selenbp1, Methanethiol oxidase, Danio rerio

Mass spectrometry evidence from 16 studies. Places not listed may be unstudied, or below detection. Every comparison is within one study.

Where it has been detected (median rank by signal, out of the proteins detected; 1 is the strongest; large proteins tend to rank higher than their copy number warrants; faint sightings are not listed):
gastrointestinal tract | no. 70 of 1700 (1 study)
atrium | no. 340 of 5300 (1 study)
retina | no. 170 of 1300 (1 study)
liver | no. 260 of 3000 (2 studies, 230 to 300)
testis | no. 210 of 1100 (1 study)
gut | no. 170 of 480 (1 study)
larva | no. 260 of 960 (1 study)
ventricle | no. 650 of 5000 (1 study)
brain | no. 370 of 800 (1 study)
heart | no. 460 of 1200 (1 study)
sperm | no. 960 of 4700 (1 study)
heart atrium | no. 420 of 830 (1 study)
eye | no. 850 of 2700 (1 study)
larval trunk | no. 1700 of 5700 (1 study)
endothelial cells | no. 1100 of 2000 (1 study)
embryo | no. 1900 of 5700 (2 studies, 840 to 2900)